Title: AHSA1 – Activator of HSP90 ATPase activity 1, Sus scrofa

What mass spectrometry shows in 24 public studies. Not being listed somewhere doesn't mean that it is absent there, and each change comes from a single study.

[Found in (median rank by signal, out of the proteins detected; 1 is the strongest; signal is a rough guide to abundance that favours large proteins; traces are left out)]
- peripheral blood mononuclear cells; #190 of 2800 (1 study)
- pancreatic ductal organoids; #900 of 8300 (1 study)
- caudate nucleus; #830 of 5100 (1 study)
- endometrium; #840 of 5100 (1 study)
- granulosa cells; #780 of 3700 (2 studies, 530 to 1000)
- cerebral cortex; #890 of 4600 (1 study)
- kidney; #770 of 3300 (1 study)
- liver; #1100 of 5600 (1 study)
- IPEC-J2 cells; #690 of 2000 (1 study)
- anterior pituitary cells; #1200 of 6400 (1 study)
- left atrium; #1200 of 5200 (1 study)
- right atrium; #1200 of 5200 (1 study)
- right ventricle; #1300 of 5000 (1 study)
- jejunum; #1100 of 3500 (1 study)
- pancreas; #1500 of 6500 (2 studies, 1000 to 2000)
- left ventricle; #1400 of 5000 (1 study)
- ileum; #1100 of 3300 (1 study)
- IPEC-J2 cells (Sus scrofa with Salmonella enterica); #960 of 2100 (1 study)
- heart left ventricle; #1300 of 3500 (1 study)
- distal colon; #1200 of 3200 (1 study)
- longissimus dorsi muscle; #1600 of 5100 (1 study)
- lung; #1500 of 4200 (2 studies, 1200 to 1800)
- lung; #1700 of 4600 (1 study)
- heart; #1200 of 2400 (1 study)
- lung upper lobe; #1400 of 2900 (1 study)
- skeletal muscle; #1400 of 3000 (1 study)
- lung lower lobe; #1400 of 3200 (1 study)
- stomach fundus; #1300 of 2400 (1 study)
- stomach pylorus; #1500 of 3000 (1 study)
- proximal colon; #1700 of 3500 (1 study)
- airway leukocytes; #1500 of 2400 (1 study)
- artery; #1400 of 2100 (1 study)
- cecum; #1900 of 3500 (1 study)
- duodenum; #1900 of 3500 (1 study)

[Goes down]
- 360 days vs 60 days of age, in backfat of Ningxiang barrow pigs: 1.7-fold (n=3)